Title: SNX30 – Sorting nexin family member 30 in Macaca fascicularis

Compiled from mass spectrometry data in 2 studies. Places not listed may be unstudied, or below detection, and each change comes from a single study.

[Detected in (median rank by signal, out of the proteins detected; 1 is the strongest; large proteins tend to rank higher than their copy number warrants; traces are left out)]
• spinal cord [no. 3000 of 5200 (1 study)]
• cerebral cortex [no. 3200 of 5300 (1 study)]

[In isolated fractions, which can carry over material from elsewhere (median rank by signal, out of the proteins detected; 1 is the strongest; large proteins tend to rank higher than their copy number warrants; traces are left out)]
• cerebral cortex, synaptosomes [no. 2000 of 7900 (1 study)]